**Sus scrofa CC2D1B (Coiled-coil and C2 domain containing 1B)**

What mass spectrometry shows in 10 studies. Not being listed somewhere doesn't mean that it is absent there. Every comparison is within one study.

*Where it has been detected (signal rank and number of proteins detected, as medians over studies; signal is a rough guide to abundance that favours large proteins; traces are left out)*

- stomach fundus; rank 1200 of 2400 (1 study)
- endometrium; rank 2200 of 5100 (1 study)
- anterior pituitary cells; rank 3000 of 6400 (1 study)
- pancreas; rank 3200 of 6900 (1 study)
- left ventricle; rank 2900 of 5000 (1 study)
- pancreatic ductal organoids; rank 3800 of 8300 (1 study)
- right ventricle; rank 3000 of 5000 (1 study)
- caudate nucleus; rank 3100 of 5100 (1 study)
- right atrium; rank 3200 of 5200 (1 study)
- left atrium; rank 3200 of 5200 (1 study)
- liver; rank 3400 of 5600 (1 study)
- longissimus dorsi muscle; rank 3500 of 5100 (1 study)
- lung; rank 4100 of 6100 (1 study)